## Urinary proteome of mice in a Schistosoma mansoni egg pulmonary hypertension model [1-215 of 430]

Urine was collected over three weeks from mice given either PBS or Schistosoma mansoni eggs and was analysed by label-free DIA mass spectrometry. Schistosome eggs lodged in the lung drive type 2 inflammation and pulmonary arterial remodelling, which makes them a classic model of schistosomiasis-associated pulmonary hypertension. Samples from both treatments and all time points are combined here.

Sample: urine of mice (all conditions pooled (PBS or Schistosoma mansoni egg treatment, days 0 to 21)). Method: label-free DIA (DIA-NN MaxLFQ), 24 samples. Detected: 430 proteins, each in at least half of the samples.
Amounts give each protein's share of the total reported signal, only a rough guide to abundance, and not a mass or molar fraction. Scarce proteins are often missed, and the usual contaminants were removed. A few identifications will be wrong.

{"symbol": "Mup1", "description": "Major urinary protein 1", "share (ppm)": 530000, "found_in": "24/24"}
{"symbol": "Mup3", "description": "Major urinary protein 3", "share (ppm)": 240000, "found_in": "24/24"}
{"symbol": "Mup20", "description": "Major urinary protein 20", "share (ppm)": 120000, "found_in": "24/24"}
{"symbol": "Mup2", "description": "Major urinary protein 2", "share (ppm)": 40000, "found_in": "24/24"}
{"symbol": "Mup17", "description": "Major urinary protein 17", "share (ppm)": 37000, "found_in": "24/24"}
{"symbol": "Klk1", "description": "Kallikrein-1", "share (ppm)": 5200, "found_in": "24/24"}
{"symbol": "Cfd", "description": "Complement factor D", "share (ppm)": 5200, "found_in": "24/24"}
{"symbol": "Umod", "description": "Uromodulin", "share (ppm)": 3200, "found_in": "24/24"}
{"symbol": "Hamp2", "description": "Hepcidin-2", "share (ppm)": 2200, "found_in": "24/24"}
{"symbol": "Egf", "description": "Pro-epidermal growth factor", "share (ppm)": 1500, "found_in": "24/24"}
{"symbol": "Psap", "description": "Prosaposin", "share (ppm)": 1400, "found_in": "24/24"}
{"symbol": "Mep1a", "description": "Meprin A subunit alpha", "share (ppm)": 1200, "found_in": "24/24"}
{"symbol": "Spp1", "description": "Osteopontin", "share (ppm)": 900, "found_in": "24/24"}
{"symbol": "Dnase1", "description": "Deoxyribonuclease-1", "share (ppm)": 820, "found_in": "24/24"}
{"symbol": "Kap", "description": "Kidney androgen-regulated protein", "share (ppm)": 770, "found_in": "23/24"}
{"symbol": "Lrp2", "description": "Low-density lipoprotein receptor-related protein 2", "share (ppm)": 770, "found_in": "24/24"}
{"symbol": "Napsa", "description": "Napsin-A", "share (ppm)": 760, "found_in": "24/24"}
{"symbol": "Ly6d", "description": "Lymphocyte antigen 6D", "share (ppm)": 690, "found_in": "24/24"}
{"symbol": "Alb", "description": "Albumin", "share (ppm)": 610, "found_in": "24/24"}
{"symbol": "Ly6c1", "description": "Lymphocyte antigen 6C1", "share (ppm)": 600, "found_in": "24/24"}
{"symbol": "Col1a1", "description": "Collagen alpha-1(I) chain", "share (ppm)": 490, "found_in": "24/24"}
{"symbol": "Yipf3", "description": "Protein YIPF3", "share (ppm)": 480, "found_in": "24/24"}
{"symbol": "Klk1b5", "description": "Kallikrein 1-related peptidase b5", "share (ppm)": 450, "found_in": "24/24"}
{"symbol": "Ptgds", "description": "Prostaglandin-H2 D-isomerase", "share (ppm)": 430, "found_in": "24/24"}
{"symbol": "Sbp", "description": "Prostatic spermine-binding protein", "share (ppm)": 410, "found_in": "24/24"}
{"symbol": "Pzp", "description": "Pregnancy zone protein", "share (ppm)": 340, "found_in": "24/24"}
{"symbol": "Spink1", "description": "Serine protease inhibitor Kazal-type 1", "share (ppm)": 340, "found_in": "24/24"}
{"symbol": "Scgb2b20", "description": "Secretoglobin family 2B member 20", "share (ppm)": 300, "found_in": "24/24"}
{"symbol": "Cdh1", "description": "Cadherin-1", "share (ppm)": 270, "found_in": "24/24"}
{"symbol": "Ambp", "description": "Protein AMBP", "share (ppm)": 270, "found_in": "24/24"}
{"symbol": "Glycam1", "description": "Glycosylation-dependent cell adhesion molecule 1", "share (ppm)": 220, "found_in": "24/24"}
{"symbol": "Clu", "description": "Clusterin", "share (ppm)": 210, "found_in": "24/24"}
{"symbol": "Retnla", "description": "Resistin-like alpha", "share (ppm)": 210, "found_in": "24/24"}
{"symbol": "Serpina1d", "description": "Alpha-1-antitrypsin 1-4", "share (ppm)": 200, "found_in": "24/24"}
{"symbol": "Ctse", "description": "Cathepsin E", "share (ppm)": 190, "found_in": "24/24"}
{"symbol": "Amy2a5", "description": "Pancreatic alpha-amylase 2a5", "share (ppm)": 180, "found_in": "24/24"}
{"symbol": "Atox1", "description": "Copper transport protein ATOX1", "share (ppm)": 170, "found_in": "24/24"}
{"symbol": "Tff2", "description": "Trefoil factor 2", "share (ppm)": 160, "found_in": "23/24"}
{"symbol": "Lyve1", "description": "Lymphatic vessel endothelial hyaluronic acid receptor 1", "share (ppm)": 160, "found_in": "24/24"}
{"symbol": "Leg1", "description": "Protein LEG1 homolog", "share (ppm)": 150, "found_in": "24/24"}
{"symbol": "F2", "description": "Prothrombin", "share (ppm)": 140, "found_in": "24/24"}
{"symbol": "Ly6c2", "description": "Lymphocyte antigen 6C2", "share (ppm)": 120, "found_in": "24/24"}
{"symbol": "Igkc", "description": "Immunoglobulin kappa constant", "share (ppm)": 120, "found_in": "24/24"}
{"symbol": "Smr2", "description": "Submaxillary gland androgen-regulated protein 2, isoform alpha", "share (ppm)": 110, "found_in": "22/24"}
{"symbol": "Grn", "description": "Progranulin", "share (ppm)": 100, "found_in": "24/24"}
{"symbol": "Kng1", "description": "Kininogen-1", "share (ppm)": 94, "found_in": "24/24"}
{"symbol": "Sh3bgrl3", "description": "SH3 domain-binding glutamic acid-rich-like protein 3", "share (ppm)": 91, "found_in": "24/24"}
{"symbol": "Mup5", "description": "Major urinary protein 5", "share (ppm)": 83, "found_in": "24/24"}
{"symbol": "Fn1", "description": "Fibronectin", "share (ppm)": 81, "found_in": "24/24"}
{"symbol": "Plau", "description": "Urokinase-type plasminogen activator", "share (ppm)": 80, "found_in": "24/24"}
{"symbol": "Prg4", "description": "Proteoglycan 4", "share (ppm)": 77, "found_in": "23/24"}
{"symbol": "Serpina1e", "description": "Alpha-1-antitrypsin 1-5", "share (ppm)": 75, "found_in": "24/24"}
{"symbol": "Obp2a", "description": "Odorant-binding protein 2a", "share (ppm)": 71, "found_in": "24/24"}
{"symbol": "Wfdc2", "description": "WAP four-disulfide core domain protein 2", "share (ppm)": 70, "found_in": "24/24"}
{"symbol": "Tff3", "description": "Trefoil factor 3", "share (ppm)": 68, "found_in": "24/24"}
{"symbol": "Cst3", "description": "Cystatin-C", "share (ppm)": 67, "found_in": "24/24"}
{"symbol": "Tff1", "description": "Trefoil factor 1", "share (ppm)": 64, "found_in": "24/24"}
{"symbol": "Psca", "description": "Prostate stem cell antigen", "share (ppm)": 62, "found_in": "24/24"}
{"symbol": "Cd44", "description": "CD44 antigen", "share (ppm)": 60, "found_in": "24/24"}
{"symbol": "Ctbs", "description": "Di-N-acetylchitobiase", "share (ppm)": 60, "found_in": "24/24"}
{"symbol": "Prss8", "description": "Prostasin", "share (ppm)": 58, "found_in": "24/24"}
{"symbol": "B2m", "description": "Beta-2-microglobulin", "share (ppm)": 57, "found_in": "24/24"}
{"symbol": "Gm2a", "description": "Ganglioside GM2 activator", "share (ppm)": 57, "found_in": "24/24"}
{"symbol": "Igfbp7", "description": "Insulin-like growth factor-binding protein 7", "share (ppm)": 55, "found_in": "24/24"}
{"symbol": "Wfdc15b", "description": "WAP four-disulfide core domain protein 15B", "share (ppm)": 54, "found_in": "24/24"}
{"symbol": "Pcolce", "description": "Procollagen C-endopeptidase enhancer 1", "share (ppm)": 54, "found_in": "24/24"}
{"symbol": "Wfdc21", "description": "Protein Wfdc21", "share (ppm)": 52, "found_in": "22/24"}
{"symbol": "Ly86", "description": "Lymphocyte antigen 86", "share (ppm)": 51, "found_in": "23/24"}
{"symbol": "Apoh", "description": "Beta-2-glycoprotein 1", "share (ppm)": 50, "found_in": "24/24"}
{"symbol": "Mup4", "description": "Major urinary protein 4", "share (ppm)": 49, "found_in": "23/24"}
{"symbol": "Ear1", "description": "Eosinophil cationic protein 1", "share (ppm)": 49, "found_in": "24/24"}
{"symbol": "Svs4", "description": "Seminal vesicle secretory protein 4", "share (ppm)": 48, "found_in": "19/24"}
{"symbol": "Apod", "description": "Apolipoprotein D", "share (ppm)": 47, "found_in": "24/24"}
{"symbol": "Defb1", "description": "Beta-defensin 1", "share (ppm)": 46, "found_in": "24/24"}
{"symbol": "Cpne1", "description": "Copine-1", "share (ppm)": 45, "found_in": "13/24"}
{"symbol": "Dpp7", "description": "Dipeptidyl peptidase 2", "share (ppm)": 41, "found_in": "24/24"}
{"symbol": "Col12a1", "description": "Collagen alpha-1(XII) chain", "share (ppm)": 39, "found_in": "24/24"}
{"symbol": "Cd59a", "description": "CD59A glycoprotein", "share (ppm)": 39, "found_in": "24/24"}
{"symbol": "Tcn2", "description": "Transcobalamin-2", "share (ppm)": 39, "found_in": "24/24"}
{"symbol": "Man2b2", "description": "Epididymis-specific alpha-mannosidase", "share (ppm)": 37, "found_in": "24/24"}
{"symbol": "Ctsa", "description": "Lysosomal protective protein", "share (ppm)": 36, "found_in": "24/24"}
{"symbol": "Cfb", "description": "Complement factor B", "share (ppm)": 35, "found_in": "24/24"}
{"symbol": "Wfdc12", "description": "WAP four-disulfide core domain protein 12", "share (ppm)": 35, "found_in": "23/24"}
{"symbol": "Tf", "description": "Serotransferrin", "share (ppm)": 35, "found_in": "24/24"}
{"symbol": "Ubb/Ubc/Rps27a/…", "description": "Polyubiquitin-B", "share (ppm)": 34, "found_in": "24/24"}
{"symbol": "Hspg2", "description": "Basement membrane-specific heparan sulfate proteoglycan core protein", "share (ppm)": 34, "found_in": "24/24"}
{"symbol": "Gpx6", "description": "Glutathione peroxidase 6", "share (ppm)": 34, "found_in": "24/24"}
{"symbol": "Igkv5-48", "description": "Immunoglobulin kappa variable 5-48", "share (ppm)": 33, "found_in": "24/24"}
{"symbol": "Clec2d", "description": "C-type lectin domain family 2 member D", "share (ppm)": 33, "found_in": "24/24"}
{"symbol": "Nucb1", "description": "Nucleobindin-1", "share (ppm)": 33, "found_in": "24/24"}
{"symbol": "Ggt1", "description": "Glutathione hydrolase 1 proenzyme", "share (ppm)": 32, "found_in": "24/24"}
{"symbol": "Galns", "description": "N-acetylgalactosamine-6-sulfatase", "share (ppm)": 30, "found_in": "24/24"}
{"symbol": "Npc2", "description": "NPC intracellular cholesterol transporter 2", "share (ppm)": 29, "found_in": "24/24"}
{"symbol": "Vasn", "description": "Vasorin", "share (ppm)": 29, "found_in": "24/24"}
{"symbol": "Sod3", "description": "Extracellular superoxide dismutase [Cu-Zn]", "share (ppm)": 29, "found_in": "24/24"}
{"symbol": "Pigr", "description": "Polymeric immunoglobulin receptor", "share (ppm)": 27, "found_in": "24/24"}
{"symbol": "Mep1b", "description": "Meprin A subunit beta", "share (ppm)": 27, "found_in": "24/24"}
{"symbol": "Orm1", "description": "Alpha-1-acid glycoprotein 1", "share (ppm)": 27, "found_in": "24/24"}
{"symbol": "Mxra8", "description": "Matrix remodeling-associated protein 8", "share (ppm)": 26, "found_in": "24/24"}
{"symbol": "Obp1a", "description": "Odorant-binding protein 1a", "share (ppm)": 25, "found_in": "24/24"}
{"symbol": "Cfi", "description": "Complement factor I", "share (ppm)": 25, "found_in": "24/24"}
{"symbol": "Efemp1", "description": "EGF-containing fibulin-like extracellular matrix protein 1", "share (ppm)": 25, "found_in": "24/24"}
{"symbol": "Ifnar2", "description": "Interferon alpha/beta receptor 2", "share (ppm)": 24, "found_in": "24/24"}
{"symbol": "Ace", "description": "Angiotensin-converting enzyme", "share (ppm)": 23, "found_in": "24/24"}
{"symbol": "Dlst", "description": "Dihydrolipoyllysine-residue succinyltransferase component of 2-oxoglutarate dehydrogenase complex, mitochondrial", "share (ppm)": 23, "found_in": "24/24"}
{"symbol": "Gns", "description": "N-acetylglucosamine-6-sulfatase", "share (ppm)": 23, "found_in": "24/24"}
{"symbol": "P01843", "description": "Ig lambda-1 chain C region", "share (ppm)": 23, "found_in": "24/24"}
{"symbol": "Cdh13", "description": "Cadherin-13", "share (ppm)": 22, "found_in": "24/24"}
{"symbol": "Obp1b", "description": "Odorant-binding protein 1b", "share (ppm)": 22, "found_in": "22/24"}
{"symbol": "Ahsg", "description": "Alpha-2-HS-glycoprotein", "share (ppm)": 22, "found_in": "24/24"}
{"symbol": "Ctsz", "description": "Cathepsin Z", "share (ppm)": 21, "found_in": "24/24"}
{"symbol": "Plg", "description": "Plasminogen", "share (ppm)": 21, "found_in": "24/24"}
{"symbol": "Abca13", "description": "ATP-binding cassette sub-family A member 13", "share (ppm)": 21, "found_in": "24/24"}
{"symbol": "Ppt2", "description": "Lysosomal thioesterase PPT2", "share (ppm)": 21, "found_in": "24/24"}
{"symbol": "Smpdl3a", "description": "Cyclic GMP-AMP phosphodiesterase SMPDL3A", "share (ppm)": 20, "found_in": "24/24"}
{"symbol": "Nutf2", "description": "Nuclear transport factor 2", "share (ppm)": 20, "found_in": "24/24"}
{"symbol": "Cpq", "description": "Carboxypeptidase Q", "share (ppm)": 20, "found_in": "24/24"}
{"symbol": "Vdac1", "description": "Non-selective voltage-gated ion channel VDAC1", "share (ppm)": 19, "found_in": "24/24"}
{"symbol": "Qsox1", "description": "Sulfhydryl oxidase 1", "share (ppm)": 19, "found_in": "24/24"}
{"symbol": "Ctsb", "description": "Cathepsin B", "share (ppm)": 19, "found_in": "24/24"}
{"symbol": "Svs5", "description": "Seminal vesicle secretory protein 5", "share (ppm)": 19, "found_in": "12/24"}
{"symbol": "Ca1", "description": "Carbonic anhydrase 1", "share (ppm)": 19, "found_in": "24/24"}
{"symbol": "Glb1", "description": "Beta-galactosidase", "share (ppm)": 19, "found_in": "24/24"}
{"symbol": "Vcam1", "description": "Vascular cell adhesion protein 1", "share (ppm)": 19, "found_in": "24/24"}
{"symbol": "Sod1", "description": "Superoxide dismutase [Cu-Zn]", "share (ppm)": 18, "found_in": "24/24"}
{"symbol": "Hamp", "description": "Hepcidin", "share (ppm)": 18, "found_in": "24/24"}
{"symbol": "Vnn1", "description": "Pantetheinase", "share (ppm)": 18, "found_in": "24/24"}
{"symbol": "Galc", "description": "Galactocerebrosidase", "share (ppm)": 17, "found_in": "24/24"}
{"symbol": "Guca2b", "description": "Guanylate cyclase activator 2B", "share (ppm)": 17, "found_in": "24/24"}
{"symbol": "Afm", "description": "Afamin", "share (ppm)": 17, "found_in": "24/24"}
{"symbol": "Hexb", "description": "Beta-hexosaminidase subunit beta", "share (ppm)": 17, "found_in": "24/24"}
{"symbol": "Lgals3bp", "description": "Galectin-3-binding protein", "share (ppm)": 17, "found_in": "24/24"}
{"symbol": "Dsc2", "description": "Desmocollin-2", "share (ppm)": 17, "found_in": "24/24"}
{"symbol": "Eif4g1", "description": "Eukaryotic translation initiation factor 4 gamma 1", "share (ppm)": 17, "found_in": "21/24"}
{"symbol": "Gaa", "description": "Lysosomal alpha-glucosidase", "share (ppm)": 17, "found_in": "24/24"}
{"symbol": "Actb/Actg1", "description": "Actin, cytoplasmic 1", "share (ppm)": 16, "found_in": "24/24"}
{"symbol": "Serpina3k", "description": "Serine protease inhibitor A3K", "share (ppm)": 16, "found_in": "24/24"}
{"symbol": "Ctsd", "description": "Cathepsin D", "share (ppm)": 16, "found_in": "24/24"}
{"symbol": "Il18bp", "description": "Interleukin-18-binding protein", "share (ppm)": 16, "found_in": "24/24"}
{"symbol": "Serpina1a", "description": "Alpha-1-antitrypsin 1-1", "share (ppm)": 16, "found_in": "24/24"}
{"symbol": "H2ac4/H2ac6/H2ac7/…", "description": "Histone H2A type 1-B", "share (ppm)": 16, "found_in": "24/24"}
{"symbol": "Ces1c", "description": "Carboxylesterase 1C", "share (ppm)": 15, "found_in": "24/24"}
{"symbol": "P01662", "description": "Ig kappa chain V-III region ABPC 22/PC 9245", "share (ppm)": 15, "found_in": "24/24"}
{"symbol": "H4c1", "description": "Histone H4", "share (ppm)": 15, "found_in": "24/24"}
{"symbol": "Hpx", "description": "Hemopexin", "share (ppm)": 14, "found_in": "24/24"}
{"symbol": "Cdh11", "description": "Cadherin-11", "share (ppm)": 14, "found_in": "24/24"}
{"symbol": "P01664", "description": "Ig kappa chain V-III region CBPC 101", "share (ppm)": 14, "found_in": "24/24"}
{"symbol": "Tpp1", "description": "Tripeptidyl-peptidase 1", "share (ppm)": 14, "found_in": "24/24"}
{"symbol": "Retnlg", "description": "Resistin-like gamma", "share (ppm)": 14, "found_in": "24/24"}
{"symbol": "F11r", "description": "Junctional adhesion molecule A", "share (ppm)": 14, "found_in": "24/24"}
{"symbol": "Pi16", "description": "Peptidase inhibitor 16", "share (ppm)": 13, "found_in": "24/24"}
{"symbol": "Islr", "description": "Immunoglobulin superfamily containing leucine-rich repeat protein", "share (ppm)": 13, "found_in": "24/24"}
{"symbol": "Lamp2", "description": "Lysosome-associated membrane glycoprotein 2", "share (ppm)": 13, "found_in": "24/24"}
{"symbol": "Fxyd2", "description": "Sodium/potassium-transporting ATPase subunit gamma", "share (ppm)": 13, "found_in": "24/24"}
{"symbol": "Neu1", "description": "Sialidase-1", "share (ppm)": 13, "found_in": "24/24"}
{"symbol": "Asah1", "description": "Acid ceramidase", "share (ppm)": 13, "found_in": "24/24"}
{"symbol": "Col1a2", "description": "Collagen alpha-2(I) chain", "share (ppm)": 12, "found_in": "23/24"}
{"symbol": "Ca15", "description": "Carbonic anhydrase 15", "share (ppm)": 12, "found_in": "24/24"}
{"symbol": "P01878", "description": "Ig alpha chain C region", "share (ppm)": 12, "found_in": "24/24"}
{"symbol": "Amy1", "description": "Alpha-amylase 1", "share (ppm)": 12, "found_in": "21/24"}
{"symbol": "Slpi", "description": "Antileukoproteinase", "share (ppm)": 11, "found_in": "23/24"}
{"symbol": "Pttg1ip", "description": "Pituitary tumor-transforming gene 1 protein-interacting protein", "share (ppm)": 11, "found_in": "23/24"}
{"symbol": "Acvr1b", "description": "Activin receptor type-1B", "share (ppm)": 11, "found_in": "24/24"}
{"symbol": "Prcp", "description": "Lysosomal Pro-X carboxypeptidase", "share (ppm)": 11, "found_in": "24/24"}
{"symbol": "Aoah", "description": "Acyloxyacyl hydrolase", "share (ppm)": 11, "found_in": "24/24"}
{"symbol": "Flna", "description": "Filamin-A", "share (ppm)": 11, "found_in": "24/24"}
{"symbol": "Fuca1", "description": "Tissue alpha-L-fucosidase", "share (ppm)": 11, "found_in": "24/24"}
{"symbol": "Gpx3", "description": "Glutathione peroxidase 3", "share (ppm)": 11, "found_in": "24/24"}
{"symbol": "Thbs1", "description": "Thrombospondin-1", "share (ppm)": 11, "found_in": "24/24"}
{"symbol": "Ttr", "description": "Transthyretin", "share (ppm)": 11, "found_in": "24/24"}
{"symbol": "Pbsn", "description": "Probasin", "share (ppm)": 11, "found_in": "22/24"}
{"symbol": "Scg5", "description": "Neuroendocrine protein 7B2", "share (ppm)": 11, "found_in": "24/24"}
{"symbol": "Il4r", "description": "Interleukin-4 receptor subunit alpha", "share (ppm)": 11, "found_in": "24/24"}
{"symbol": "Klk1b27", "description": "Kallikrein 1-related peptidase b27", "share (ppm)": 10, "found_in": "22/24"}
{"symbol": "S100g", "description": "Protein S100-G", "share (ppm)": 10, "found_in": "24/24"}
{"symbol": "Ctsh", "description": "Pro-cathepsin H", "share (ppm)": 10, "found_in": "24/24"}
{"symbol": "Anpep", "description": "Aminopeptidase N", "share (ppm)": 10, "found_in": "24/24"}
{"symbol": "P01864", "description": "Ig gamma-2A chain C region secreted form", "share (ppm)": 10, "found_in": "23/24"}
{"symbol": "Camp", "description": "Cathelicidin antimicrobial peptide", "share (ppm)": 10, "found_in": "24/24"}
{"symbol": "Ggh", "description": "Gamma-glutamyl hydrolase", "share (ppm)": 10, "found_in": "24/24"}
{"symbol": "Btd", "description": "Biotinidase", "share (ppm)": 10, "found_in": "24/24"}
{"symbol": "Gpc4", "description": "Glypican-4", "share (ppm)": 10, "found_in": "23/24"}
{"symbol": "P01723", "description": "Ig lambda-1 chain V region", "share (ppm)": 9.9, "found_in": "13/24"}
{"symbol": "Cdh2", "description": "Cadherin-2", "share (ppm)": 9.8, "found_in": "23/24"}
{"symbol": "Tmem106b", "description": "Transmembrane protein 106B", "share (ppm)": 9.7, "found_in": "24/24"}
{"symbol": "P01660", "description": "Ig kappa chain V-III region PC 3741/TEPC 111", "share (ppm)": 9.5, "found_in": "24/24"}
{"symbol": "Glb1l", "description": "Beta-galactosidase-1-like protein", "share (ppm)": 9.2, "found_in": "24/24"}
{"symbol": "Ldhb", "description": "L-lactate dehydrogenase B chain", "share (ppm)": 9.1, "found_in": "24/24"}
{"symbol": "Col15a1", "description": "Collagen alpha-1(XV) chain", "share (ppm)": 9, "found_in": "24/24"}
{"symbol": "Folr1", "description": "Folate receptor alpha", "share (ppm)": 8.7, "found_in": "23/24"}
{"symbol": "Scpep1", "description": "Retinoid-inducible serine carboxypeptidase", "share (ppm)": 8.7, "found_in": "24/24"}
{"symbol": "Icoslg", "description": "ICOS ligand", "share (ppm)": 8.6, "found_in": "24/24"}
{"symbol": "Pgk1", "description": "Phosphoglycerate kinase 1", "share (ppm)": 8.6, "found_in": "17/24"}
{"symbol": "Phpt1", "description": "14 kDa phosphohistidine phosphatase", "share (ppm)": 8.6, "found_in": "24/24"}
{"symbol": "Agt", "description": "Angiotensinogen", "share (ppm)": 8.6, "found_in": "24/24"}
{"symbol": "Cubn", "description": "Cubilin", "share (ppm)": 8.6, "found_in": "24/24"}
{"symbol": "Nptn", "description": "Neuroplastin", "share (ppm)": 8.3, "found_in": "24/24"}
{"symbol": "Fuca2", "description": "Plasma alpha-L-fucosidase", "share (ppm)": 8.2, "found_in": "24/24"}
{"symbol": "Icam1", "description": "Intercellular adhesion molecule 1", "share (ppm)": 8.2, "found_in": "24/24"}
{"symbol": "Cd27", "description": "CD27 antigen", "share (ppm)": 8.1, "found_in": "23/24"}
{"symbol": "Mfge8", "description": "Lactadherin", "share (ppm)": 8, "found_in": "24/24"}
{"symbol": "Man2b1", "description": "Lysosomal alpha-mannosidase", "share (ppm)": 8, "found_in": "24/24"}
{"symbol": "Atp6ap1", "description": "V-type proton ATPase subunit S1", "share (ppm)": 8, "found_in": "24/24"}
{"symbol": "Apom", "description": "Apolipoprotein M", "share (ppm)": 7.8, "found_in": "24/24"}
{"symbol": "H2-Q10", "description": "H-2 class I histocompatibility antigen, Q10 alpha chain", "share (ppm)": 7.7, "found_in": "24/24"}
{"symbol": "Pla2g7", "description": "Platelet-activating factor acetylhydrolase", "share (ppm)": 7.6, "found_in": "24/24"}
{"symbol": "Lpl", "description": "Lipoprotein lipase", "share (ppm)": 7.6, "found_in": "24/24"}
{"symbol": "Ifi30", "description": "Gamma-interferon-inducible lysosomal thiol reductase", "share (ppm)": 7.5, "found_in": "24/24"}
{"symbol": "Pgls", "description": "6-phosphogluconolactonase", "share (ppm)": 7.4, "found_in": "24/24"}
{"symbol": "Rnaset2a/Rnaset2b", "description": "Ribonuclease T2-A", "share (ppm)": 7.4, "found_in": "24/24"}
{"symbol": "Asgr1", "description": "Asialoglycoprotein receptor 1", "share (ppm)": 7.3, "found_in": "24/24"}
{"symbol": "Cdh16", "description": "Cadherin-16", "share (ppm)": 7.1, "found_in": "24/24"}
{"symbol": "Nucb2", "description": "Nucleobindin-2", "share (ppm)": 7.1, "found_in": "22/24"}
{"symbol": "Enpp2", "description": "Autotaxin", "share (ppm)": 7, "found_in": "24/24"}
{"symbol": "Gas6", "description": "Growth arrest-specific protein 6", "share (ppm)": 6.9, "found_in": "24/24"}

Major urinary proteins account for most of the signal, as expected for mouse urine. Kidney-derived proteins such as kallikrein-1, uromodulin, meprin A and megalin (Lrp2) follow them. Resistin-like alpha, a type 2 inflammation marker, is detected in the combined profile.